== cadA-III (Cadmium translocating P-type ATPase) in Pseudomonas putida [Q88CP1] ==

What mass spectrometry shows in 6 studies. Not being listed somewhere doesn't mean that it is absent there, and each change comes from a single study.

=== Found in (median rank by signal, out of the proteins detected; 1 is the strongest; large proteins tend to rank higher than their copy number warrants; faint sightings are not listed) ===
- cultured cells; rank 1300 of 2100 (6 studies, 680 to 2400)

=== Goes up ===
- isoprenol vs no isoprenol — Pseudomonas putida KT2440 strain HGL0640 cultured in M9 glucose medium — 2.5× (n=3)
- acetate vs glucose as sole carbon source — rhamnolipid-producing Pseudomonas putida JAG1 (KT2440 derivative) cells grown in M9 mineral medium — 1.8× (n=5)

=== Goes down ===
- L-malate added to D-alanine vs D-alanine alone — engineered Pseudomonas putida KT2440 strain grown in M9 minimal medium — 2.7× (n=3)
- CRISPRi PP_0368+PP_0528+PP_0812 vs control strain — Pseudomonas putida KT2440 CRISPRi strains engineered for isoprenol production — 3.3× (n=3)
- CRISPRi PP_0368+PP_0751+PP_4189 vs control strain — Pseudomonas putida KT2440 CRISPRi strains engineered for isoprenol production — 2.8× (n=3)
- CRISPRi PP_0812+PP_0813 vs control strain — Pseudomonas putida KT2440 CRISPRi strains engineered for isoprenol production — 2.1× (n=3)